# Rattus norvegicus Osbpl11, Oxysterol-binding protein

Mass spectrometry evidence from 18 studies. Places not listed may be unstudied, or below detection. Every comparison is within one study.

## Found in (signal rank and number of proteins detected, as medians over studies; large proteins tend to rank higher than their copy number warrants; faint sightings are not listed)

  NR8383 cells [#1500 of 6000 (1 study)]
  thymus [#1600 of 3800 (1 study)]
  frontal cortex [#2700 of 6700 (1 study)]
  cardiomyocyte-neuron co-culture [#1700 of 2500 (1 study)]
  INS-1E cells [#3700 of 10000 (1 study)]
  liver [#2400 of 3900 (4 studies, 1700 to 2700)]
  testis [#2900 of 5600 (1 study)]
  cultured neuronal cells [#3100 of 6300 (1 study)]
  heart primordium [#3600 of 7200 (1 study)]
  heart [#3200 of 5700 (2 studies, 2900 to 3500)]
  cortical neurons [#2900 of 4700 (1 study)]
  left ventricle [#3300 of 5400 (1 study)]
  bone marrow mesenchymal stromal cells [#3800 of 7300 (1 study)]
  primitive heart tube [#3800 of 7100 (1 study)]
  right ventricle [#3400 of 5300 (1 study)]
  right atrium [#3600 of 5700 (1 study)]
  left atrium [#3700 of 5600 (1 study)]

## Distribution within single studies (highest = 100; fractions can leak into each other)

  fractions of INS-1E cells: cytoplasm 100, membranes 100, whole 90, nucleus 34

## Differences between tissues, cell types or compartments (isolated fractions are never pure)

  Rattus norvegicus INS-1E cells | nucleus vs total lysate | 2.6x lower (n=3)
  Rattus norvegicus | testis vs kidney | 3.5x higher (n=4)

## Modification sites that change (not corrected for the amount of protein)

  S183 phosphorylation (B5DF74): differentiated rat L6 myotubes | thapsigargin vs untreated | 2.2x higher (n=4)
  S183 phosphorylation (B5DF74): differentiated rat L6 myotubes | TPA vs untreated | 2x higher (n=3)
  S185 phosphorylation (B5DF74): differentiated rat L6 myotubes | thapsigargin vs untreated | 1.7x lower (n=4)
  S188 phosphorylation (B5DF74): differentiated rat L6 myotubes | aripiprazole vs untreated | 2.5x higher (n=4)
  S188 phosphorylation (B5DF74): differentiated rat L6 myotubes | hyperosmotic stress vs untreated | 2.5x higher (n=3)
  S192 phosphorylation (B5DF74): differentiated rat L6 myotubes | aripiprazole vs untreated | 1.6x lower (n=4)
  S21 phosphorylation (B5DF74): differentiated rat L6 myotubes | berberine vs untreated | 3.7x higher (n=4)
  S21 phosphorylation (B5DF74): differentiated rat L6 myotubes | DNP vs untreated | 7.2x higher (n=4)
  S21 phosphorylation (B5DF74): differentiated rat L6 myotubes | aripiprazole vs untreated | quantified only in aripiprazole (n=4)